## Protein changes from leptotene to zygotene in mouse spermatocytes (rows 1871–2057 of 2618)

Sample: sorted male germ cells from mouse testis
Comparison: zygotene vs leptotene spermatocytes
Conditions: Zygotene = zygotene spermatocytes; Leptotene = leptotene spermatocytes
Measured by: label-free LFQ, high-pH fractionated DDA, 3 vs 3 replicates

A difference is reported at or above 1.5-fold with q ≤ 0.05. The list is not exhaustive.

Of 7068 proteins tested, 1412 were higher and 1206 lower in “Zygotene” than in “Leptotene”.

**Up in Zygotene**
Uqcrq (Cytochrome b-c1 complex subunit 8) — 1.8-fold, 3/3 agree, q=2e-05
Stx7 (Syntaxin-7) — 1.8-fold, 3/3 agree, q=0.006
Tfrc (Transferrin receptor protein 1) — 1.8-fold, 3/3 agree, q=9e-06
Anks1a (Ankyrin repeat and SAM domain-containing protein 1A) — 1.8-fold, 3/3 agree, q=0.0009
Hemk1 (MTRF1L release factor glutamine methyltransferase) — 1.8-fold, 3/3 agree, q=0.004
Rimoc1 (RAB7A-interacting MON1-CCZ1 complex subunit 1) — 1.8-fold, 3/3 agree, q=0.04
Farp2 (FERM, ARHGEF and pleckstrin domain-containing protein 2) — 1.8-fold, 3/3 agree, q=0.005
Cep72 (Centrosomal protein of 72 kDa) — 1.8-fold, 3/3 agree, q=1e-05
Hist1h2af/H2ac12/H2ac25/… (Histone H2A type 1-F) — 1.8-fold, 3/3 agree, q=0.0006
Rbm15b (Putative RNA-binding protein 15B) — 1.8-fold, 3/3 agree, q=0.04
Emc4 (ER membrane protein complex subunit 4) — 1.8-fold, 3/3 agree, q=8e-05
Hint3 (Adenosine 5'-monophosphoramidase HINT3) — 1.8-fold, 3/3 agree, q=6e-05
Mad1l1 (Mitotic spindle assembly checkpoint protein MAD1) — 1.8-fold, 3/3 agree, q=3e-05
Thnsl1 (Threonine synthase-like 1) — 1.8-fold, 3/3 agree, q=9e-05
Htra2 (Serine protease HTRA2, mitochondrial) — 1.8-fold, 3/3 agree, q=3e-05
Tefm (Transcription elongation factor, mitochondrial) — 1.8-fold, 3/3 agree, q=0.002
Romo1 (Reactive oxygen species modulator 1) — 1.8-fold, 3/3 agree, q=0.02
Tbccd1 (TBCC domain-containing protein 1) — 1.8-fold, 3/3 agree, q=0.004
Fam118a (Protein FAM118A) — 1.8-fold, 3/3 agree, q=0.0003
Lman2l (VIP36-like protein) — 1.8-fold, 3/3 agree, q=0.003
Pgrmc2 (Membrane-associated progesterone receptor component 2) — 1.8-fold, 3/3 agree, q=0.0002
Tm9sf1 (Transmembrane 9 superfamily member 1) — 1.8-fold, 3/3 agree, q=0.0004
Hars2 (Histidine--tRNA ligase, mitochondrial) — 1.8-fold, 3/3 agree, q=0.003
Rab11b (Ras-related protein Rab-11B) — 1.8-fold, 3/3 agree, q=1e-05
Hmbox1 (Homeobox-containing protein 1) — 1.8-fold, 3/3 agree, q=0.002
Arl1 (ADP-ribosylation factor-like protein 1) — 1.8-fold, 3/3 agree, q=0.0002
Taf4b (Transcription initiation factor TFIID subunit 4B) — 1.8-fold, 3/3 agree, q=8e-05
Hpcal1 (Hippocalcin-like protein 1) — 1.8-fold, 3/3 agree, q=0.001
Tmem192 (Transmembrane protein 192) — 1.8-fold, 3/3 agree, q=0.001
Mbd2 (Methyl-CpG-binding domain protein 2) — 1.8-fold, 3/3 agree, q=0.0007
Aspm (Abnormal spindle-like microcephaly-associated protein homolog) — 1.8-fold, 3/3 agree, q=0.0007
Zdbf2 (DBF4-type zinc finger-containing protein 2 homolog) — 1.8-fold, 3/3 agree, q=0.0007
Sgo2a (Shugoshin 2A) — 1.8-fold, 3/3 agree, q=0.001
Pdia6 (Protein disulfide-isomerase A6) — 1.8-fold, 3/3 agree, q=1e-05
Zmym3 (Zinc finger MYM-type protein 3) — 1.8-fold, 3/3 agree, q=0.05
Plxna1 (Plexin-A1) — 1.8-fold, 3/3 agree, q=0.03
Skp2 (S-phase kinase-associated protein 2) — 1.8-fold, 3/3 agree, q=0.001
Hccs (Holocytochrome c-type synthase) — 1.8-fold, 3/3 agree, q=6e-05
Chst12 (Carbohydrate sulfotransferase 12) — 1.8-fold, 3/3 agree, q=0.006
Ndufb8 (NADH dehydrogenase [ubiquinone] 1 beta subcomplex subunit 8, mitochondrial) — 1.8-fold, 3/3 agree, q=4e-05
Afg3l2 (Mitochondrial inner membrane m-AAA protease component AFG3L2) — 1.8-fold, 3/3 agree, q=2e-05
Bloc1s5 (Biogenesis of lysosome-related organelles complex 1 subunit 5) — 1.8-fold, 3/3 agree, q=0.0002
Pdhb (Pyruvate dehydrogenase E1 component subunit beta, mitochondrial) — 1.8-fold, 3/3 agree, q=0.0001
Pc (Pyruvate carboxylase, mitochondrial) — 1.8-fold, 3/3 agree, q=1e-05
Mtfr1 (Mitochondrial fission regulator 1) — 1.8-fold, 3/3 agree, q=0.008
Ralgapa1 (Ral GTPase-activating protein subunit alpha-1) — 1.8-fold, 3/3 agree, q=2e-05
Vill (Villin-like protein) — 1.8-fold, 3/3 agree, q=0.02
Ttc7a (Tetratricopeptide repeat protein 7A) — 1.8-fold, 3/3 agree, q=0.004
Kiaa1210 (Acrosomal protein KIAA1210) — 1.8-fold, 3/3 agree, q=0.001
Mettl5 (rRNA N(6)-adenosine-methyltransferase METTL5) — 1.8-fold, 3/3 agree, q=0.001
Fig4 (Polyphosphoinositide phosphatase) — 1.8-fold, 3/3 agree, q=0.01
Ndufb10 (NADH dehydrogenase [ubiquinone] 1 beta subcomplex subunit 10) — 1.8-fold, 3/3 agree, q=2e-05
Rtn4ip1 (NAD(P)H oxidoreductase RTN4IP1, mitochondrial) — 1.8-fold, 3/3 agree, q=0.0002
Ppib (Peptidyl-prolyl cis-trans isomerase B) — 1.8-fold, 3/3 agree, q=1e-05
Syngr1 (Synaptogyrin-1) — 1.8-fold, 3/3 agree, q=0.006
Mogs (Mannosyl-oligosaccharide glucosidase) — 1.8-fold, 3/3 agree, q=1e-05
Glyctk (Glycerate kinase) — 1.8-fold, 3/3 agree, q=0.009
Dock3 (Dedicator of cytokinesis protein 3) — 1.8-fold, 3/3 agree, q=3e-05
Dync2h1 (Cytoplasmic dynein 2 heavy chain 1) — 1.8-fold, 3/3 agree, q=1e-05
Emc2 (ER membrane protein complex subunit 2) — 1.8-fold, 3/3 agree, q=0.0001
Stx12 (Syntaxin-12) — 1.8-fold, 3/3 agree, q=0.0008
Retreg2 (Reticulophagy regulator 2) — 1.8-fold, 3/3 agree, q=0.002
Scfd2 (Sec1 family domain-containing protein 2) — 1.8-fold, 3/3 agree, q=5e-05
Slc12a9 (Solute carrier family 12 member 9) — 1.8-fold, 3/3 agree, q=0.003
Man2b2 (Epididymis-specific alpha-mannosidase) — 1.8-fold, 3/3 agree, q=0.0001
Lin9 (Protein lin-9 homolog) — 1.8-fold, 3/3 agree, q=0.02
Iars2 (Isoleucine--tRNA ligase, mitochondrial) — 1.8-fold, 3/3 agree, q=1e-05
Vma22 (Vacuolar ATPase assembly protein VMA22) — 1.8-fold, 3/3 agree, q=3e-05
Dlat (Dihydrolipoyllysine-residue acetyltransferase component of pyruvate dehydrogenase complex, mitochondrial) — 1.8-fold, 3/3 agree, q=1e-05
Setdb1 (Histone-lysine N-methyltransferase SETDB1) — 1.8-fold, 3/3 agree, q=2e-05
Ino80 (Chromatin-remodeling ATPase INO80) — 1.8-fold, 3/3 agree, q=0.002
Pex16 (Peroxisomal membrane protein PEX16) — 1.8-fold, 3/3 agree, q=0.0003
Nfib (Nuclear factor 1 B-type) — 1.7-fold, 2/2 agree, q=0.01
Alkbh1 (Nucleic acid dioxygenase ALKBH1) — 1.7-fold, 3/3 agree, q=0.02
Eny2 (Transcription and mRNA export factor ENY2) — 1.7-fold, 3/3 agree, q=0.001
Ncstn (Nicastrin) — 1.7-fold, 3/3 agree, q=0.0002
Msra (Mitochondrial peptide methionine sulfoxide reductase) — 1.7-fold, 3/3 agree, q=5e-05
Cep112 (Centrosomal protein of 112 kDa) — 1.7-fold, 3/3 agree, q=0.01
Nhej1 (Non-homologous end-joining factor 1) — 1.7-fold, 3/3 agree, q=0.0009
Aup1 (Lipid droplet-regulating VLDL assembly factor AUP1) — 1.7-fold, 3/3 agree, q=0.0001
Fahd2a (Oxaloacetate tautomerase Fahd2a, mitochondrial) — 1.7-fold, 3/3 agree, q=0.03
Synj1 (Synaptojanin-1) — 1.7-fold, 3/3 agree, q=1e-05
Tm9sf3 (Transmembrane 9 superfamily member 3) — 1.7-fold, 3/3 agree, q=0.0006
Sdf4 (45 kDa calcium-binding protein) — 1.7-fold, 3/3 agree, q=3e-05
Papola (Poly(A) polymerase alpha) — 1.7-fold, 3/3 agree, q=8e-05
Mtres1 (Mitochondrial transcription rescue factor 1) — 1.7-fold, 3/3 agree, q=0.02
Ralgapb (Ral GTPase-activating protein subunit beta) — 1.7-fold, 3/3 agree, q=4e-05
Ccm2 (Cerebral cavernous malformations protein 2 homolog) — 1.7-fold, 3/3 agree, q=0.002
Lemd3 (Inner nuclear membrane protein Man1) — 1.7-fold, 3/3 agree, q=1e-05
Tbc1d9b (TBC1 domain family member 9B) — 1.7-fold, 3/3 agree, q=0.0006
Tm9sf4 (Transmembrane 9 superfamily member 4) — 1.7-fold, 3/3 agree, q=3e-05
Lin52 (Protein lin-52 homolog) — 1.7-fold, 3/3 agree, q=0.04
Washc1 (WASH complex subunit 1) — 1.7-fold, 3/3 agree, q=0.005
Atl3 (Atlastin-3) — 1.7-fold, 3/3 agree, q=9e-05

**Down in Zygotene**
Dennd11 (DENN domain-containing protein 11) — 1.7-fold, 3/3 agree, q=0.02
Hat1 (Histone acetyltransferase type B catalytic subunit) — 1.7-fold, 3/3 agree, q=4e-05
Myl9 (Myosin regulatory light polypeptide 9) — 1.7-fold, 3/3 agree, q=0.007
H2ab1 (Histone H2A-Bbd type 1) — 1.7-fold, 3/3 agree, q=0.006
Apaf1 (Apoptotic protease-activating factor 1) — 1.7-fold, 3/3 agree, q=0.005
Zbtb8os (Protein archease) — 1.7-fold, 3/3 agree, q=0.001
Psma4 (Proteasome subunit alpha type-4) — 1.7-fold, 3/3 agree, q=2e-05
G3bp2 (Ras GTPase-activating protein-binding protein 2) — 1.7-fold, 3/3 agree, q=1e-05
Pum1 (Pumilio homolog 1) — 1.7-fold, 3/3 agree, q=0.0003
Pik3r2 (Phosphatidylinositol 3-kinase regulatory subunit beta) — 1.7-fold, 3/3 agree, q=0.002
Eif4e (Eukaryotic translation initiation factor 4E) — 1.7-fold, 3/3 agree, q=5e-05
Dnajc18 (DnaJ homolog subfamily C member 18) — 1.7-fold, 3/3 agree, q=0.004
Vcpkmt (Protein N-lysine methyltransferase METTL21D) — 1.7-fold, 3/3 agree, q=0.007
Phip (PH-interacting protein) — 1.7-fold, 3/3 agree, q=0.02
Selenoh (Selenoprotein H) — 1.7-fold, 3/3 agree, q=0.0006
Megf8 (Multiple epidermal growth factor-like domains protein 8) — 1.7-fold, 3/3 agree, q=0.03
Psme1 (Proteasome activator complex subunit 1) — 1.7-fold, 3/3 agree, q=1e-05
Gaa (Lysosomal alpha-glucosidase) — 1.7-fold, 3/3 agree, q=2e-05
Ccnt1 (Cyclin-T1) — 1.7-fold, 3/3 agree, q=0.01
Hexim1 (Protein HEXIM1) — 1.7-fold, 3/3 agree, q=0.0003
Pus1 (Pseudouridylate synthase 1 homolog) — 1.7-fold, 3/3 agree, q=0.0002
Oplah (5-oxoprolinase) — 1.7-fold, 3/3 agree, q=5e-05
Wipf2 (WAS/WASL-interacting protein family member 2) — 1.7-fold, 3/3 agree, q=0.003
Dynlrb1 (Dynein light chain roadblock-type 1) — 1.7-fold, 3/3 agree, q=0.0002
Fkbp4 (Peptidyl-prolyl cis-trans isomerase FKBP4) — 1.7-fold, 3/3 agree, q=2e-05
Polr3e (DNA-directed RNA polymerase III subunit RPC5) — 1.7-fold, 3/3 agree, q=0.0001
Mrfap1 (MORF4 family-associated protein 1) — 1.7-fold, 3/3 agree, q=0.001
Psmb10 (Proteasome subunit beta type-10) — 1.7-fold, 3/3 agree, q=0.008
FAM120A (Constitutive coactivator of PPAR-gamma-like protein 1) — 1.7-fold, 3/3 agree, q=0.0003
Ppp2r2a (Serine/threonine-protein phosphatase 2A 55 kDa regulatory subunit B alpha isoform) — 1.7-fold, 3/3 agree, q=4e-05
Pdxk (Pyridoxal kinase) — 1.7-fold, 3/3 agree, q=0.0006
Itpk1 (Inositol-tetrakisphosphate 1-kinase) — 1.7-fold, 3/3 agree, q=0.04
Nudcd3 (NudC domain-containing protein 3) — 1.7-fold, 3/3 agree, q=0.0001
Crk (Adapter molecule crk) — 1.6-fold, 3/3 agree, q=0.0001
Hdac3 (Histone deacetylase 3) — 1.6-fold, 3/3 agree, q=0.001
Pdxp (Chronophin) — 1.6-fold, 3/3 agree, q=0.0001
Map4k2 (Mitogen-activated protein kinase kinase kinase kinase 2) — 1.6-fold, 3/3 agree, q=0.0007
Ipo4 (Importin-4) — 1.6-fold, 3/3 agree, q=2e-05
Chchd5 (Coiled-coil-helix-coiled-coil-helix domain-containing protein 5) — 1.6-fold, 3/3 agree, q=0.04
Naa16 (N-alpha-acetyltransferase 16, NatA auxiliary subunit) — 1.6-fold, 3/3 agree, q=0.0003
Hsp90ab1 (Heat shock protein HSP 90-beta) — 1.6-fold, 3/3 agree, q=6e-05
Znf687 (Zinc finger protein 687) — 1.6-fold, 3/3 agree, q=0.01
Bcl10 (B-cell lymphoma/leukemia 10) — 1.6-fold, 3/3 agree, q=0.003
Lrrc42 (Leucine-rich repeat-containing protein 42) — 1.6-fold, 3/3 agree, q=0.002
Scrib (Protein scribble homolog) — 1.6-fold, 3/3 agree, q=0.0002
Hmgcs2 (Hydroxymethylglutaryl-CoA synthase, mitochondrial) — 1.6-fold, 3/3 agree, q=0.0003
Abcc1 (Multidrug resistance-associated protein 1) — 1.6-fold, 3/3 agree, q=0.003
Kif18b (Kinesin-like protein KIF18B) — 1.6-fold, 3/3 agree, q=0.006
Ppil2 (RING-type E3 ubiquitin-protein ligase PPIL2) — 1.6-fold, 3/3 agree, q=4e-05
Dusp14 (Dual specificity protein phosphatase 14) — 1.6-fold, 3/3 agree, q=0.02
Rnf2 (E3 ubiquitin-protein ligase RING2) — 1.6-fold, 3/3 agree, q=0.0005
Mcm6 (DNA replication licensing factor MCM6) — 1.6-fold, 3/3 agree, q=2e-05
Wipf3 (WAS/WASL-interacting protein family member 3) — 1.6-fold, 3/3 agree, q=0.009
Lrrc46 (Leucine-rich repeat-containing protein 46) — 1.6-fold, 3/3 agree, q=0.04
Trim33 (E3 ubiquitin-protein ligase TRIM33) — 1.6-fold, 3/3 agree, q=9e-05
Incenp (Inner centromere protein) — 1.6-fold, 3/3 agree, q=0.0002
Ctsb (Cathepsin B) — 1.6-fold, 3/3 agree, q=0.0001
Eif3h (Eukaryotic translation initiation factor 3 subunit H) — 1.6-fold, 3/3 agree, q=0.0002
Ska1 (SKA complex subunit 1) — 1.6-fold, 3/3 agree, q=0.01
Dsn1 (Kinetochore-associated protein DSN1 homolog) — 1.6-fold, 3/3 agree, q=0.03
Xlr3a (X-linked lymphocyte-regulated protein 3A) — 1.6-fold, 3/3 agree, q=0.04
Ddx19a (ATP-dependent RNA helicase DDX19A) — 1.6-fold, 3/3 agree, q=8e-05
Psph (Phosphoserine phosphatase) — 1.6-fold, 3/3 agree, q=0.0001
Pou2f1 (POU domain, class 2, transcription factor 1) — 1.6-fold, 3/3 agree, q=0.0004
Rnf115 (E3 ubiquitin-protein ligase RNF115) — 1.6-fold, 3/3 agree, q=0.006
Ube3c (Ubiquitin-protein ligase E3C) — 1.6-fold, 3/3 agree, q=0.0002
Pcnp (PEST proteolytic signal-containing nuclear protein) — 1.6-fold, 3/3 agree, q=0.03
Sar1a (Small COPII coat GTPase SAR1A) — 1.6-fold, 3/3 agree, q=0.003
Pola2 (DNA polymerase alpha subunit B) — 1.6-fold, 3/3 agree, q=0.0002
Ctps1 (CTP synthase 1) — 1.6-fold, 3/3 agree, q=2e-05
Fto (Alpha-ketoglutarate-dependent dioxygenase FTO) — 1.6-fold, 3/3 agree, q=9e-05
Psme3 (Proteasome activator complex subunit 3) — 1.6-fold, 3/3 agree, q=3e-05
Rbp1 (Retinol-binding protein 1) — 1.6-fold, 3/3 agree, q=0.005
Enoph1 (Enolase-phosphatase E1) — 1.6-fold, 3/3 agree, q=0.0003
Espl1 (Separin) — 1.6-fold, 3/3 agree, q=0.0001
Dpysl2 (Dihydropyrimidinase-related protein 2) — 1.6-fold, 3/3 agree, q=0.0004
Magoh/Magohb (Protein mago nashi homolog) — 1.6-fold, 3/3 agree, q=2e-05
Tigar (Fructose-2,6-bisphosphatase TIGAR) — 1.6-fold, 3/3 agree, q=0.0003
Cryl1 (Lambda-crystallin homolog) — 1.6-fold, 3/3 agree, q=0.0001
St13 (Hsc70-interacting protein) — 1.6-fold, 3/3 agree, q=2e-05
Npat (Protein NPAT) — 1.6-fold, 3/3 agree, q=0.0008
Coasy (Bifunctional coenzyme A synthase) — 1.6-fold, 3/3 agree, q=0.0001
Pgam1 (Phosphoglycerate mutase 1) — 1.6-fold, 3/3 agree, q=2e-05
Rpl31 (Large ribosomal subunit protein eL31) — 1.6-fold, 3/3 agree, q=0.003
Mier2 (Mesoderm induction early response protein 2) — 1.6-fold, 3/3 agree, q=0.02
Nol11 (Nucleolar protein 11) — 1.6-fold, 3/3 agree, q=4e-05
Nt5c (5'(3')-deoxyribonucleotidase, cytosolic type) — 1.6-fold, 3/3 agree, q=0.004
Jmjd6 (Bifunctional arginine demethylase and lysyl-hydroxylase JMJD6) — 1.6-fold, 3/3 agree, q=0.0002
Hirip3 (HIRA-interacting protein 3) — 1.6-fold, 3/3 agree, q=0.0003
Scpep1 (Retinoid-inducible serine carboxypeptidase) — 1.6-fold, 3/3 agree, q=0.003
Vps35l (VPS35 endosomal protein-sorting factor-like) — 1.6-fold, 3/3 agree, q=0.001
Gmpr2 (GMP reductase 2) — 1.6-fold, 3/3 agree, q=0.001
Stag1 (Cohesin subunit SA-1) — 1.6-fold, 3/3 agree, q=3e-05